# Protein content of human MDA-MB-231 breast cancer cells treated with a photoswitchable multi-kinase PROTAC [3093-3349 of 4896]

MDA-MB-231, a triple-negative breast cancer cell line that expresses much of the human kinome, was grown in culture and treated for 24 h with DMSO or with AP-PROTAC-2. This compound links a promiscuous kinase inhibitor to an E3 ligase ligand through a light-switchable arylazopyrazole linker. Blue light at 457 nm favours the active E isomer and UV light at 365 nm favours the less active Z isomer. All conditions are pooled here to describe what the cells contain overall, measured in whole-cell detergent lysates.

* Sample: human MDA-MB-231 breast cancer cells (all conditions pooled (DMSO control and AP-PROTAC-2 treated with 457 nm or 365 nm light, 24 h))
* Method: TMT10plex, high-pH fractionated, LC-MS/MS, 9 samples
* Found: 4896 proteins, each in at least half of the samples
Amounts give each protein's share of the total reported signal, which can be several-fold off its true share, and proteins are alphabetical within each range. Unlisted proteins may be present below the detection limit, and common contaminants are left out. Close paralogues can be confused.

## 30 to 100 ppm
Gene name	Name
AAK1	AP2-associated protein kinase 1
AASS	Alpha-aminoadipic semialdehyde synthase, mitochondrial
ABCA10/ABCA5	ATP-binding cassette sub-family A member 10
ACAD8	Isobutyryl-CoA dehydrogenase, mitochondrial
AFAP1L2	Actin filament-associated protein 1-like 2
AGAP3	Arf-GAP with GTPase, ANK repeat and PH domain-containing protein 3
AGO2	Protein argonaute-2
AGPAT1	1-acyl-sn-glycerol-3-phosphate acyltransferase alpha
ALAD	Delta-aminolevulinic acid dehydratase
ANAPC1	Anaphase-promoting complex subunit 1
AP1S2	AP-1 complex subunit sigma-2
AP3S1	AP-3 complex subunit sigma-1
APBB1IP	Amyloid beta A4 precursor protein-binding family B member 1-interacting protein
AQR	RNA helicase aquarius
ARAF	Serine/threonine-protein kinase A-Raf
ARFGEF1	Brefeldin A-inhibited guanine nucleotide-exchange protein 1
ARHGAP21	Rho GTPase-activating protein 21
ARID1A	AT-rich interactive domain-containing protein 1A
ATP13A1	Endoplasmic reticulum transmembrane helix translocase
ATP5F1E/ATP5F1EP2	ATP synthase F(1) complex subunit epsilon, mitochondrial
ATP5IF1	ATPase inhibitor, mitochondrial
ATP6AP1	V-type proton ATPase subunit S1
ATP6V0A1	V-type proton ATPase 116 kDa subunit a 1
ATP6V1D	V-type proton ATPase subunit D
ATRIP	ATR-interacting protein
BOLA3	BolA-like protein 3
C17orf75	Protein Njmu-R1
C5orf22	UPF0489 protein C5orf22
CAMK1D/CAMK1	Calcium/calmodulin-dependent protein kinase type 1D
CASK	Peripheral plasma membrane protein CASK
CASP3	Caspase-3
CBFB	Core-binding factor subunit beta
CCDC86	Coiled-coil domain-containing protein 86
CCNT1	Cyclin-T1
CDK7	Cyclin-dependent kinase 7
CENPE	Centromere-associated protein E
CENPF	Centromere protein F
CFAP298	Cilia- and flagella-associated protein 298
CHD1	Chromodomain-helicase-DNA-binding protein 1
CHEK1	Serine/threonine-protein kinase Chk1
CHID1	Chitinase domain-containing protein 1
CHMP5	Charged multivesicular body protein 5
CIAO2B	Cytosolic iron-sulfur assembly component 2B
CIC	Protein capicua homolog
CNOT2	CCR4-NOT transcription complex subunit 2
CNPY3	Protein canopy homolog 3
COX6B1	Cytochrome c oxidase subunit 6B1
CPPED1	Serine/threonine-protein phosphatase CPPED1
CREBBP	CREB-binding protein
CSTF2	Cleavage stimulation factor subunit 2
DBR1	Lariat debranching enzyme
DDX19B	ATP-dependent RNA helicase DDX19B
DDX41	Probable ATP-dependent RNA helicase DDX41
DNAJC11	DnaJ homolog subfamily C member 11
DNAJC19	Mitochondrial import inner membrane translocase subunit TIM14
DNTTIP1	Deoxynucleotidyltransferase terminal-interacting protein 1
DOCK1	Dedicator of cytokinesis protein 1
DPH2	2-(3-amino-3-carboxypropyl)histidine synthase subunit 2
ECD	Protein ecdysoneless homolog
ECI1	Enoyl-CoA delta isomerase 1, mitochondrial
EFCAB14	EF-hand calcium-binding domain-containing protein 14
ELOVL1	Very long chain fatty acid elongase 1
EMC3	ER membrane protein complex subunit 3
EMC4	ER membrane protein complex subunit 4
ENO2	Gamma-enolase
ENSA	Alpha-endosulfine
ESF1	ESF1 homolog
EXOSC4	Exosome complex component RRP41
F11R	Junctional adhesion molecule A
FAR1	Fatty acyl-CoA reductase 1
FIBP	Acidic fibroblast growth factor intracellular-binding protein
FLOT2	Flotillin-2
FOXK1	Forkhead box protein K1
FOXP4	Forkhead box protein P4
GALM	Galactose mutarotase
GALNT10	Polypeptide N-acetylgalactosaminyltransferase 10
GCA	Grancalcin
GCSH	Glycine cleavage system H protein, mitochondrial
GINS4	DNA replication complex GINS protein SLD5
GMNN	Geminin
GNAI3/GNAI1	Guanine nucleotide-binding protein G(i) subunit alpha-3
GNAO1	Guanine nucleotide-binding protein G(o) subunit alpha
GNG5	Guanine nucleotide-binding protein G(I)/G(S)/G(O) subunit gamma-5
GOLM1	Golgi membrane protein 1
GPRC5A	Retinoic acid-induced protein 3
GRK2	Beta-adrenergic receptor kinase 1
GSDMD	Gasdermin-D
GTF2A1	Transcription initiation factor IIA subunit 1
GTF2H1	General transcription factor IIH subunit 1
GTPBP1	GTP-binding protein 1
HEATR3	HEAT repeat-containing protein 3
HMGCL	Hydroxymethylglutaryl-CoA lyase, mitochondrial
HPF1	Histone PARylation factor 1
HS1BP3	HCLS1-binding protein 3
HSDL1	Inactive hydroxysteroid dehydrogenase-like protein 1
IFITM3	Interferon-induced transmembrane protein 3
IFT27	Intraflagellar transport protein 27 homolog
INTS7	Integrator complex subunit 7
IQSEC2	IQ motif and SEC7 domain-containing protein 2
IRF2BP2	Interferon regulatory factor 2-binding protein 2
IRS1	Insulin receptor substrate 1
ISCU	Iron-sulfur cluster assembly enzyme ISCU
KANK1	KN motif and ankyrin repeat domain-containing protein 1
KIF13B	Kinesin-like protein KIF13B
KIF21A	Kinesin-like protein KIF21A
KNSTRN	Small kinetochore-associated protein
KPNA1	Importin subunit alpha-5
LIMS1	LIM and senescent cell antigen-like-containing domain protein 1
LIN54	Protein lin-54 homolog
LIPA	Lysosomal acid lipase/cholesteryl ester hydrolase
LMAN2L	VIP36-like protein
LRSAM1	E3 ubiquitin-protein ligase LRSAM1
LSG1	Large subunit GTPase 1 homolog
LSM14A	Protein LSM14 homolog A
MAPK8	Mitogen-activated protein kinase 8
MAPK9	Mitogen-activated protein kinase 9
MAPRE3	Microtubule-associated protein RP/EB family member 3
MAX	Protein max
MCCC1	Methylcrotonoyl-CoA carboxylase subunit alpha, mitochondrial
MECR	Enoyl-[acyl-carrier-protein] reductase, mitochondrial
MGAT1	Alpha-1,3-mannosyl-glycoprotein 2-beta-N-acetylglucosaminyltransferase
MICAL1	[F-actin]-monooxygenase MICAL1
MIEN1	Migration and invasion enhancer 1
MIPEP	Mitochondrial intermediate peptidase
MPC2	Mitochondrial pyruvate carrier 2
MRPL20	Large ribosomal subunit protein bL20m
MRPL34	Large ribosomal subunit protein bL34m
MRPL4	Large ribosomal subunit protein uL4m
MRPL44	Large ribosomal subunit protein mL44
MRPS18A	Large ribosomal subunit protein mL66
MSRA	Mitochondrial peptide methionine sulfoxide reductase
MTHFD2	Bifunctional methylenetetrahydrofolate dehydrogenase/cyclohydrolase, mitochondrial
MVB12A	Multivesicular body subunit 12A
MYADM	Myeloid-associated differentiation marker
NCBP2	Nuclear cap-binding protein subunit 2
NCK1	SH2/SH3 adapter protein NCK1
NCOR1	Nuclear receptor corepressor 1
NDFIP2	NEDD4 family-interacting protein 2
NDUFAF4	NADH dehydrogenase [ubiquinone] 1 alpha subcomplex assembly factor 4
NDUFB11	NADH dehydrogenase [ubiquinone] 1 beta subcomplex subunit 11, mitochondrial
NDUFS8	NADH dehydrogenase [ubiquinone] iron-sulfur protein 8, mitochondrial
NDUFV3	NADH dehydrogenase [ubiquinone] flavoprotein 3, mitochondrial
NECAP1	Adaptin ear-binding coat-associated protein 1
NIPSNAP3A	Protein NipSnap homolog 3A
NMI	N-myc-interactor
NOP58	Nucleolar protein 58
NPM3	Nucleoplasmin-3
NTPCR	Cancer-related nucleoside-triphosphatase
NUDCD2	NudC domain-containing protein 2
NUP160	Nuclear pore complex protein Nup160
OGFRL1	Opioid growth factor receptor-like protein 1
ORC2	Origin recognition complex subunit 2
PARD3	Partitioning defective 3 homolog
PARD6B	Partitioning defective 6 homolog beta
PARP2	Poly [ADP-ribose] polymerase 2
PDCD11	Protein RRP5 homolog
PDZD11	PDZ domain-containing protein 11
PLBD2	Putative phospholipase B-like 2
PLPBP	Pyridoxal phosphate homeostasis protein
POLR1D	DNA-directed RNA polymerases I and III subunit RPAC2
POLR1G	DNA-directed RNA polymerase I subunit RPA34
POLR2L	DNA-directed RNA polymerases I, II, and III subunit RPABC5
POLR3B	DNA-directed RNA polymerase III subunit RPC2
POLR3C	DNA-directed RNA polymerase III subunit RPC3
PPHLN1	Periphilin-1
PPIG	Peptidyl-prolyl cis-trans isomerase G
PPIP5K2	Inositol hexakisphosphate and diphosphoinositol-pentakisphosphate kinase 2
PPP1CB	Serine/threonine-protein phosphatase PP1-beta catalytic subunit
PPP1CC	Serine/threonine-protein phosphatase PP1-gamma catalytic subunit
PREPL	Prolyl endopeptidase-like
PRIM1	DNA primase small subunit
PRIM2	DNA primase large subunit
PSTPIP2	Proline-serine-threonine phosphatase-interacting protein 2
PTER	N-acetyltaurine hydrolase
PUM2	Pumilio homolog 2
PUS1	Pseudouridylate synthase 1 homolog
PYM1	Partner of Y14 and mago
QRSL1	Glutamyl-tRNA(Gln) amidotransferase subunit A, mitochondrial
RAB4B	Ras-related protein Rab-4B
RAB8B	Ras-related protein Rab-8B
RABAC1	Prenylated Rab acceptor protein 1
RAD51AP1	RAD51-associated protein 1
RALA	Ras-related protein Ral-A
RANBP9	Ran-binding protein 9
RAPGEF6	Rap guanine nucleotide exchange factor 6
RBBP9	Serine hydrolase RBBP9
RBM42	RNA-binding protein 42
RBM5	RNA-binding protein 5
RBMS1	RNA-binding motif, single-stranded-interacting protein 1
REEP6	Receptor expression-enhancing protein 6
RIGI	Antiviral innate immune response receptor RIG-I
RIN1	Ras and Rab interactor 1
RNASEH2A	Ribonuclease H2 subunit A
RPA3	Replication protein A 14 kDa subunit
RPP30	Ribonuclease P protein subunit p30
RPP38	Ribonuclease P protein subunit p38
RRAGC	Ras-related GTP-binding protein C
RRAS	Ras-related protein R-Ras
RWDD1	RWD domain-containing protein 1
SDSL	Serine dehydratase-like
SEMA7A	Semaphorin-7A
SEPTIN10	Septin-10
SFSWAP	Splicing factor, suppressor of white-apricot homolog
SKA1	SKA complex subunit 1
SKA2	Spindle and kinetochore-associated protein 2
SKIC8	Superkiller complex protein 8
SLC12A4/SLC12A6	Solute carrier family 12 member 4
SLC30A9	Proton-coupled zinc antiporter SLC30A9, mitochondrial
SLC39A14	Metal cation symporter ZIP14
SLC39A7	Zinc transporter SLC39A7
SLC9C2	Sodium/hydrogen exchanger 11
SMARCE1	SWI/SNF-related matrix-associated actin-dependent regulator of chromatin subfamily E member 1
SMYD3	Histone-lysine N-methyltransferase SMYD3
SOX9	Transcription factor SOX-9
SPAG1	Sperm-associated antigen 1
SPAST	Spastin
SPINT2	Kunitz-type protease inhibitor 2
SUSD5	Sushi domain-containing protein 5
SYNJ1	Synaptojanin-1
TAP1	Antigen peptide transporter 1
TAX1BP3	Tax1-binding protein 3
TBC1D17	TBC1 domain family member 17
TBK1	Serine/threonine-protein kinase TBK1
TERF2IP	Telomeric repeat-binding factor 2-interacting protein 1
TGFBR2	TGF-beta receptor type-2
TIGAR	Fructose-2,6-bisphosphatase TIGAR
TMED1	Transmembrane emp24 domain-containing protein 1
TMF1	TATA element modulatory factor
TPP1	Tripeptidyl-peptidase 1
TRAM1	Translocating chain-associated membrane protein 1
TRAM2	Translocating chain-associated membrane protein 2
TRAPPC2L	Trafficking protein particle complex subunit 2-like protein
TRIM16/TRIM16L	Tripartite motif-containing protein 16
TRIM4	E3 ubiquitin-protein ligase TRIM4
TTC9C	Tetratricopeptide repeat protein 9C
TTI1	TELO2-interacting protein 1 homolog
UBAP1	Ubiquitin-associated protein 1
UBE2A	Ubiquitin-conjugating enzyme E2 A
UBE2G1	Ubiquitin-conjugating enzyme E2 G1
UBXN6	UBX domain-containing protein 6
UFSP2	Ufm1-specific protease 2
UGT8	2-hydroxyacylsphingosine 1-beta-galactosyltransferase
UNG	Uracil-DNA glycosylase
UQCC2	Ubiquinol-cytochrome c reductase complex assembly factor 2
USP11	Ubiquitin carboxyl-terminal hydrolase 11
UXT	Protein UXT
VPS52	Vacuolar protein sorting-associated protein 52 homolog
VTI1B	Vesicle transport through interaction with t-SNAREs homolog 1B
VWA5A	von Willebrand factor A domain-containing protein 5A
WDR55	WD repeat-containing protein 55
WDR70	WD repeat-containing protein 70
YEATS4	YEATS domain-containing protein 4
YIF1A	Protein YIF1A
YIPF5	Protein YIPF5
ZNF207	BUB3-interacting and GLEBS motif-containing protein ZNF207
ZNF217	Zinc finger protein 217
ZNF598	E3 ubiquitin-protein ligase ZNF598